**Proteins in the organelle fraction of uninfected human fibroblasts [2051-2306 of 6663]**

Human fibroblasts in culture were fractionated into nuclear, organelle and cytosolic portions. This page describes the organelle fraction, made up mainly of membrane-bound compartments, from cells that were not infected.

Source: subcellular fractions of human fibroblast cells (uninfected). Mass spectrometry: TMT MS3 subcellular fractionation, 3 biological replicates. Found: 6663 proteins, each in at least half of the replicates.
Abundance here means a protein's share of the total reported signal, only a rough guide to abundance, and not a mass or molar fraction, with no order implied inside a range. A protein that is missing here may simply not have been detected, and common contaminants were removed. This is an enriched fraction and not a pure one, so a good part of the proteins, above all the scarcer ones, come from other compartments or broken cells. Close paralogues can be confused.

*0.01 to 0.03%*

| gene name | name | known location |
| --- | --- | --- |
| AARS2 | Alanine--tRNA ligase, mitochondrial | mitochondrion |
| AASS | Alpha-aminoadipic semialdehyde synthase, mitochondrial | mitochondrion |
| ABCB7 | Iron-sulfur clusters transporter ABCB7, mitochondrial | mitochondrion |
| ABCF3 | ATP-binding cassette sub-family F member 3 |  |
| ABHD11 | sn-1-specific diacylglycerol lipase ABHD11 | mitochondrion |
| ABHD16A | Phosphatidylserine lipase ABHD16A | membrane |
| ACOX3 | Peroxisomal acyl-coenzyme A oxidase 3 | peroxisome |
| ADPGK | ADP-dependent glucokinase | secreted |
| ADRM1 | Proteasomal ubiquitin receptor ADRM1 | cytoplasm and nucleus |
| AGO4 | Protein argonaute-4 | cytoplasm and p-body |
| AIDA | Axin interactor, dorsalization-associated protein |  |
| AIMP2 | Aminoacyl tRNA synthase complex-interacting multifunctional protein 2 | cytoplasm and cytosol |
| ALG2 | Alpha-1,3/1,6-mannosyltransferase ALG2 | endoplasmic reticulum |
| ALG5 | Dolichyl-phosphate beta-glucosyltransferase | endoplasmic reticulum |
| ANAPC7 | Anaphase-promoting complex subunit 7 | cytoplasm and cytoskeleton |
| ANTXR2 | Anthrax toxin receptor 2 | cell membrane and endoplasmic reticulum |
| ARAP1 | Arf-GAP with Rho-GAP domain, ANK repeat and PH domain-containing protein 1 | cytoplasm and Golgi |
| ARFGAP1 | ADP-ribosylation factor GTPase-activating protein 1 | cytoplasm and Golgi |
| ARHGAP12 | Rho GTPase-activating protein 12 |  |
| ARID1A | AT-rich interactive domain-containing protein 1A | nucleus |
| ARPC1A | Actin-related protein 2/3 complex subunit 1A | cytoplasm and cytoskeleton |
| ASNS | Asparagine synthetase [glutamine-hydrolyzing] |  |
| ATAD2 | ATPase family AAA domain-containing protein 2 | nucleus |
| ATP13A3 | Polyamine-transporting ATPase 13A3 | recycling endosome membrane and early endosome membrane |
| ATP6V1D | V-type proton ATPase subunit D | membrane and cytoplasmic vesicle |
| ATP6V1H | V-type proton ATPase subunit H | cytoplasmic vesicle and clathrin-coated vesicle membrane |
| ATP9A | Probable phospholipid-transporting ATPase IIA | early endosome membrane and recycling endosome membrane |
| AUP1 | Lipid droplet-regulating VLDL assembly factor AUP1 | endoplasmic reticulum and lipid droplet |
| BAG3 | BAG family molecular chaperone regulator 3 | nucleus and cytoplasm |
| BCKDHB | 2-oxoisovalerate dehydrogenase subunit beta, mitochondrial | mitochondrion |
| BCLAF1 | Bcl-2-associated transcription factor 1 | cytoplasm and nucleus |
| BSDC1 | BSD domain-containing protein 1 |  |
| BTF3L4 | Transcription factor BTF3 homolog 4 |  |
| C2CD5 | C2 domain-containing protein 5 | cytoplasmic vesicle membrane and cytoplasm |
| CAMK2B | Calcium/calmodulin-dependent protein kinase type II subunit beta | cytoplasm and cytoskeleton |
| CAPN5 | Calpain-5 |  |
| CAV2 | Caveolin-2 | nucleus and cytoplasm |
| CCAR2 | Cell cycle and apoptosis regulator protein 2 | nucleus and cytoplasm |
| CCDC50 | Coiled-coil domain-containing protein 50 | cytoplasm |
| CD46 | Membrane cofactor protein | cytoplasmic vesicle and secretory vesicle |
| CDC20 | Cell division cycle protein 20 homolog | cytoplasm and cytoskeleton |
| CDC23 | Cell division cycle protein 23 homolog |  |
| CDCA3 | Cell division cycle-associated protein 3 | cytoplasm and cytosol |
| CEP128 | Centrosomal protein of 128 kDa | cytoplasm and cytoskeleton |
| CEP350 | Centrosome-associated protein 350 | cytoplasm and cytoskeleton |
| CHEK1 | Serine/threonine-protein kinase Chk1 | nucleus and chromosome |
| CHMP2A | Charged multivesicular body protein 2a | late endosome membrane and nucleus |
| CISD1 | CDGSH iron-sulfur domain-containing protein 1 | mitochondrion |
| CLMP | CXADR-like membrane protein | cell junction and tight junction |
| CLPTM1L | Lipid scramblase CLPTM1L | endoplasmic reticulum |
| COG4 | Conserved oligomeric Golgi complex subunit 4 | cytoplasm and cytosol |
| COPS2 | COP9 signalosome complex subunit 2 | cytoplasm and nucleus |
| COPS4 | COP9 signalosome complex subunit 4 | cytoplasm and nucleus |
| COX6C | Cytochrome c oxidase subunit 6C | mitochondrion |
| CPNE3 | Copine-3 | nucleus and cytoplasm |
| CRYBG3 | Very large A-kinase anchor protein |  |
| CTIF | CBP80/20-dependent translation initiation factor | cytoplasm and perinuclear region |
| CTPS1 | CTP synthase 1 | cytoplasm and cytosol |
| CTTNBP2NL | CTTNBP2 N-terminal-like protein | cell projection and lamellipodium |
| CUL2 | Cullin-2 | nucleus |
| CUL4A | Cullin-4A |  |
| DAPK3 | Death-associated protein kinase 3 | nucleus and pml body |
| DDRGK1 | DDRGK domain-containing protein 1 | endoplasmic reticulum |
| DECR2 | Peroxisomal 2,4-dienoyl-CoA reductase [(3E)-enoyl-CoA-producing] | peroxisome |
| DEK | Protein DEK | nucleus |
| DENND10 | DENN domain-containing protein 10 | late endosome |
| DENND2B | DENN domain-containing protein 2B | cytoplasm and cell cortex |
| DES | Desmin | cytoplasm and myofibril |
| DIPK1A | Divergent protein kinase domain 1A | endoplasmic reticulum |
| DIPK2A | Divergent protein kinase domain 2A | cytoplasmic vesicle and copi-coated vesicle |
| DLC1 | Rho GTPase-activating protein 7 | cytoplasm and cell junction |
| DLGAP4 | Disks large-associated protein 4 | membrane |
| DNAJA3 | DnaJ homolog subfamily A member 3, mitochondrial | mitochondrion and cytoplasm |
| DNAJB4 | DnaJ homolog subfamily B member 4 | cytoplasm and cell membrane |
| DOCK9 | Dedicator of cytokinesis protein 9 | endomembrane system |
| DPM1 | Dolichol-phosphate mannosyltransferase subunit 1 | endoplasmic reticulum |
| DYNLL1 | Dynein light chain 1, cytoplasmic | cytoplasm and cytoskeleton |
| ECI1 | Enoyl-CoA delta isomerase 1, mitochondrial | mitochondrion |
| ECT2 | Protein ECT2 | nucleus and cytoplasm |
| EDEM3 | ER degradation-enhancing alpha-mannosidase-like protein 3 | endoplasmic reticulum |
| EFHD2 | EF-hand domain-containing protein D2 | membrane raft |
| EIF2B5 | Translation initiation factor eIF2B subunit epsilon | cytoplasm and cytosol |
| EIF4H | Eukaryotic translation initiation factor 4H | cytoplasm and perinuclear region |
| ELMOD2 | ELMO domain-containing protein 2 |  |
| EMC2 | ER membrane protein complex subunit 2 | endoplasmic reticulum |
| EMD | Emerin | nucleus |
| ENPP2 | Autotaxin | secreted |
| EPPK1 | Epiplakin | cytoplasm and cytoskeleton |
| ERBB2 | Receptor tyrosine-protein kinase erbB-2 | cell membrane and cell projection |
| ERCC6L | DNA excision repair protein ERCC-6-like | chromosome and centromere |
| EXOG | Nuclease EXOG, mitochondrial | mitochondrion |
| FAM177A1 | Protein FAM177A1 |  |
| FANCI | Fanconi anemia group I protein | nucleus and cytoplasm |
| FAR1 | Fatty acyl-CoA reductase 1 | peroxisome |
| FGD4 | FYVE, RhoGEF and PH domain-containing protein 4 | cytoplasm and cytoskeleton |
| FHIP2A | FHF complex subunit HOOK interacting protein 2A |  |
| FIBP | Acidic fibroblast growth factor intracellular-binding protein | nucleus and endomembrane system |
| FMNL3 | Formin-like protein 3 | cytoplasm and cell membrane |
| FTH1 | Ferritin heavy chain | cytoplasm and lysosome |
| FUT8 | Alpha-(1,6)-fucosyltransferase | Golgi |
| GALNT10 | Polypeptide N-acetylgalactosaminyltransferase 10 | Golgi |
| GIPC1 | PDZ domain-containing protein GIPC1 | cytoplasm and membrane |
| GIT1 | ARF GTPase-activating protein GIT1 | cytoplasm and synapse |
| GLT8D2 | Glycosyltransferase 8 domain-containing protein 2 | membrane |
| GNL3 | Guanine nucleotide-binding protein-like 3 | nucleus and nucleolus |
| GOSR1 | Golgi SNAP receptor complex member 1 | Golgi |
| GRAMD1B | Protein Aster-B | endoplasmic reticulum and cell membrane |
| GTPBP1 | GTP-binding protein 1 | cytoplasm |
| GTPBP10 | GTP-binding protein 10 | nucleus and nucleolus |
| GUSB | Beta-glucuronidase | lysosome |
| HARS2 | Histidine--tRNA ligase, mitochondrial | mitochondrion |
| HEBP1 | Heme-binding protein 1 | cytoplasm |
| HELLS | Lymphoid-specific helicase | nucleus |
| HIP1R | Huntingtin-interacting protein 1-related protein | cytoplasm and perinuclear region |
| HNRNPF | Heterogeneous nuclear ribonucleoprotein F | nucleus and nucleoplasm |
| HNRNPUL1 | Heterogeneous nuclear ribonucleoprotein U-like protein 1 | nucleus |
| HSPA12A | Heat shock 70 kDa protein 12A | cytoplasm and nucleus |
| HSPBP1 | Hsp70-binding protein 1 |  |
| ICAM1 | Intercellular adhesion molecule 1 | membrane |
| INPP4B | Inositol polyphosphate 4-phosphatase type II |  |
| IPO4 | Importin-4 | cytoplasm and nucleus |
| IST1 | IST1 homolog | cytoplasmic vesicle and cytoplasm |
| KIF20B | Kinesin-like protein KIF20B | nucleus and cytoplasm |
| KPNA2 | Importin subunit alpha-1 | cytoplasm and nucleus |
| LAMP2 | Lysosome-associated membrane glycoprotein 2 | lysosome and endosome membrane |
| LGALS8 | Galectin-8 | cytoplasmic vesicle and cytoplasm |
| LIG1 | DNA ligase 1 | nucleus |
| LIG3 | DNA ligase 3 | mitochondrion and nucleus |
| LONP2 | Lon protease homolog 2, peroxisomal | peroxisome |
| LSM14B | Protein LSM14 homolog B | cytoplasm and cytoplasmic ribonucleoprotein granule |
| MAN1A2 | Mannosyl-oligosaccharide 1,2-alpha-mannosidase IB | Golgi |
| MAP2K1 | Dual specificity mitogen-activated protein kinase kinase 1 | cytoplasm and cytoskeleton |
| MDC1 | Mediator of DNA damage checkpoint protein 1 | nucleus and chromosome |
| MGAT2 | Alpha-1,6-mannosyl-glycoprotein 2-beta-N-acetylglucosaminyltransferase | Golgi |
| MMS19 | MMS19 nucleotide excision repair protein homolog | nucleus and cytoplasm |
| MRPL2 | Large ribosomal subunit protein uL2m | mitochondrion |
| MRPL22 | Large ribosomal subunit protein uL22m | mitochondrion |
| MRPL28 | Large ribosomal subunit protein bL28m | mitochondrion |
| MRPL48 | Large ribosomal subunit protein mL48 | mitochondrion |
| MTA2 | Metastasis-associated protein MTA2 | nucleus |
| NDUFA12 | NADH dehydrogenase [ubiquinone] 1 alpha subcomplex subunit 12 | mitochondrion |
| NDUFA2 | NADH dehydrogenase [ubiquinone] 1 alpha subcomplex subunit 2 | mitochondrion |
| NDUFB10 | NADH dehydrogenase [ubiquinone] 1 beta subcomplex subunit 10 | mitochondrion |
| NDUFB3 | NADH dehydrogenase [ubiquinone] 1 beta subcomplex subunit 3 | mitochondrion |
| NEGR1 | Neuronal growth regulator 1 | cell membrane |
| NEK9 | Serine/threonine-protein kinase Nek9 | cytoplasm and nucleus |
| NLN | Neurolysin, mitochondrial | mitochondrion and cytoplasm |
| NOC3L | Nucleolar complex protein 3 homolog | nucleus and nucleolus |
| NOP58 | Nucleolar protein 58 | nucleus and nucleolus |
| NTPCR | Cancer-related nucleoside-triphosphatase |  |
| NXF1 | Nuclear RNA export factor 1 | nucleus and nucleoplasm |
| OCIAD1 | OCIA domain-containing protein 1 | endosome |
| ODR4 | Protein odr-4 homolog | membrane |
| OGA | Protein O-GlcNAcase | nucleus and cytoplasm |
| PAPSS1 | Bifunctional 3'-phosphoadenosine 5'-phosphosulfate synthase 1 |  |
| PATL1 | Protein PAT1 homolog 1 | cytoplasm and p-body |
| PBK | Lymphokine-activated killer T-cell-originated protein kinase |  |
| PDK1 | [Pyruvate dehydrogenase (acetyl-transferring)] kinase isozyme 1, mitochondrial | mitochondrion |
| PDXDC1 | Pyridoxal-dependent decarboxylase domain-containing protein 1 |  |
| PGRMC2 | Membrane-associated progesterone receptor component 2 | membrane and nucleus |
| PHLDA2 | Pleckstrin homology-like domain family A member 2 | cytoplasm and membrane |
| PLAA | Phospholipase A-2-activating protein | nucleus and cytoplasm |
| PLEKHA5 | Pleckstrin homology domain-containing family A member 5 | cytoplasm |
| POLD1 | DNA polymerase delta catalytic subunit | nucleus |
| POLRMT | DNA-directed RNA polymerase, mitochondrial | mitochondrion |
| POP1 | Ribonucleases P/MRP protein subunit POP1 | nucleus and nucleolus |
| PPIC | Peptidyl-prolyl cis-trans isomerase C | cytoplasm |
| PPP1R9B | Neurabin-2 | cytoplasm and cytoskeleton |
| PPP2R5D | Serine/threonine-protein phosphatase 2A 56 kDa regulatory subunit delta isoform | cytoplasm and nucleus |
| PPP6R3 | Serine/threonine-protein phosphatase 6 regulatory subunit 3 | cytoplasm and nucleus |
| PREB | Guanine nucleotide-exchange factor SEC12 | endoplasmic reticulum and nucleus |
| PRKAR2A | cAMP-dependent protein kinase type II-alpha regulatory subunit | cytoplasm and cell membrane |
| PRKRA | Interferon-inducible double-stranded RNA-dependent protein kinase activator A | cytoplasm and perinuclear region |
| PRMT1 | Protein arginine N-methyltransferase 1 | nucleus and nucleoplasm |
| PRPSAP1 | Phosphoribosyl pyrophosphate synthase-associated protein 1 |  |
| PSD3 | PH and SEC7 domain-containing protein 3 | cell membrane and cell projection |
| PSMA3 | Proteasome subunit alpha type-3 | cytoplasm and nucleus |
| PSMD5 | 26S proteasome non-ATPase regulatory subunit 5 |  |
| PSMD6 | 26S proteasome non-ATPase regulatory subunit 6 |  |
| PSPC1 | Paraspeckle component 1 | nucleus and nucleolus |
| PYGL | Glycogen phosphorylase, liver form | cytoplasm and cytosol |
| QRSL1 | Glutamyl-tRNA(Gln) amidotransferase subunit A, mitochondrial | mitochondrion |
| RAB22A | Ras-related protein Rab-22A | endosome membrane and cell membrane |
| RASAL2 | Ras GTPase-activating protein nGAP |  |
| RBM39 | RNA-binding protein 39 | nucleus |
| RBMS3 | RNA-binding motif, single-stranded-interacting protein 3 | cytoplasm |
| RECK | Reversion-inducing cysteine-rich protein with Kazal motifs | cell membrane |
| RETSAT | All-trans-retinol 13,14-reductase | endoplasmic reticulum |
| RHOT1 | Mitochondrial Rho GTPase 1 | mitochondrion |
| RIC8A | Chaperone Ric-8A | cytoplasm and cell cortex |
| RIN1 | Ras and Rab interactor 1 | cytoplasm and membrane |
| RINT1 | RAD50-interacting protein 1 | cytoplasm and endoplasmic reticulum |
| RNF40 | E3 ubiquitin-protein ligase BRE1B | nucleus |
| RPA1 | Replication protein A 70 kDa DNA-binding subunit | nucleus and pml body |
| RPTOR | Regulatory-associated protein of mTOR | lysosome and cytoplasm |
| RRM2 | Ribonucleoside-diphosphate reductase subunit M2 | cytoplasm and nucleus |
| RSL1D1 | Ribosomal L1 domain-containing protein 1 | nucleus and nucleolus |
| RUSF1 | RUS family member 1 | membrane |
| S100A13 | Protein S100-A13 | cytoplasm and secreted |
| SAMD4A | Protein Smaug homolog 1 | cytoplasm and cell projection |
| SEC11A | Signal peptidase complex catalytic subunit SEC11A | endoplasmic reticulum |
| SEMA7A | Semaphorin-7A | cell membrane |
| SLC30A1 | Proton-coupled zinc antiporter SLC30A1 | cell membrane and basolateral cell membrane |
| SLC30A9 | Proton-coupled zinc antiporter SLC30A9, mitochondrial | mitochondrion and nucleus |
| SLC4A2 | Anion exchange protein 2 | apical cell membrane and basolateral cell membrane |
| SMARCC1 | SWI/SNF complex subunit SMARCC1 | nucleus and cytoplasm |
| SNRNP70 | U1 small nuclear ribonucleoprotein 70 kDa | nucleus and nucleoplasm |
| SNRPD3 | Small nuclear ribonucleoprotein Sm D3 | cytoplasm and cytosol |
| SNW1 | SNW domain-containing protein 1 | nucleus |
| SNX17 | Sorting nexin-17 | cytoplasm and early endosome |
| SOD2 | Superoxide dismutase [Mn], mitochondrial | mitochondrion |
| SPRY4 | Protein sprouty homolog 4 | cytoplasm and cell projection |
| SPTBN4 | Spectrin beta chain, non-erythrocytic 4 | cytoplasm and cytoskeleton |
| SQLE | Squalene monooxygenase | microsome membrane and endoplasmic reticulum |
| SSRP1 | FACT complex subunit SSRP1 | nucleus and nucleolus |
| STAG2 | Cohesin subunit SA-2 | nucleus and chromosome |
| STARD13 | StAR-related lipid transfer protein 13 | cytoplasm and membrane |
| STK39 | STE20/SPS1-related proline-alanine-rich protein kinase | cytoplasm and nucleus |
| STUB1 | E3 ubiquitin-protein ligase CHIP | cytoplasm and nucleus |
| STX6 | Syntaxin-6 | Golgi and recycling endosome membrane |
| STXBP5 | Syntaxin-binding protein 5 | cytoplasm and cell membrane |
| SUN2 | SUN domain-containing protein 2 | nucleus and endosome membrane |
| TAP1 | Antigen peptide transporter 1 | endoplasmic reticulum |
| TARDBP | TAR DNA-binding protein 43 | nucleus and cytoplasm |
| TDRD3 | Tudor domain-containing protein 3 | cytoplasm and nucleus |
| TEP1 | Telomerase protein component 1 | nucleus and chromosome |
| TFG | Protein TFG | endoplasmic reticulum |
| TGFB1I1 | Transforming growth factor beta-1-induced transcript 1 protein | cell junction and focal adhesion |
| TIMM13 | Mitochondrial import inner membrane translocase subunit Tim13 | mitochondrion |
| TIMM23 | Mitochondrial import inner membrane translocase subunit Tim23 | mitochondrion |
| TIMMDC1 | Complex I assembly factor TIMMDC1, mitochondrial | mitochondrion |
| TMEM131 | Transmembrane protein 131 | membrane |
| TMOD3 | Tropomodulin-3 | cytoplasm and cytoskeleton |
| TNFAIP2 | Tumor necrosis factor alpha-induced protein 2 |  |
| TNIK | TRAF2 and NCK-interacting protein kinase | nucleus and cytoplasm |
| TPCN1 | Two pore channel protein 1 | lysosome and endosome membrane |
| TRIP10 | Cdc42-interacting protein 4 | cytoplasm and cytoskeleton |
| TXNL1 | Thioredoxin-like protein 1 | cytoplasm and nucleus |
| TXNRD2 | Thioredoxin reductase 2, mitochondrial | mitochondrion |
| U2SURP | U2 snRNP-associated SURP motif-containing protein | nucleus |
| UBAP2 | Ubiquitin-associated protein 2 | nucleus and chromosome |
| UBASH3B | Ubiquitin-associated and SH3 domain-containing protein B | cytoplasm and nucleus |
| UBE4B | Ubiquitin conjugation factor E4 B | cytoplasm and nucleus |
| UPF3B | Regulator of nonsense transcripts 3B | nucleus and cytoplasm |
| USP19 | Ubiquitin carboxyl-terminal hydrolase 19 | endoplasmic reticulum |
| USP33 | Ubiquitin carboxyl-terminal hydrolase 33 | cytoplasm and perinuclear region |
| WAPL | Wings apart-like protein homolog | nucleus and chromosome |
| WASL | Actin nucleation-promoting factor WASL | cytoplasm and cytoskeleton |
| WDR3 | WD repeat-containing protein 3 | nucleus and nucleolus |
| WDR48 | WD repeat-containing protein 48 | nucleus and cytoplasm |
| WLS | Protein wntless homolog | Golgi and cytoplasmic vesicle membrane |
| YWHAH | 14-3-3 protein eta |  |
| YWHAQ | 14-3-3 protein theta | cytoplasm |
| ZDHHC13 | Palmitoyltransferase ZDHHC13 | Golgi and cytoplasmic vesicle membrane |
| ZDHHC5 | Palmitoyltransferase ZDHHC5 | cell membrane and synapse |
| ZZEF1 | Zinc finger ZZ-type and EF-hand domain-containing protein 1 |  |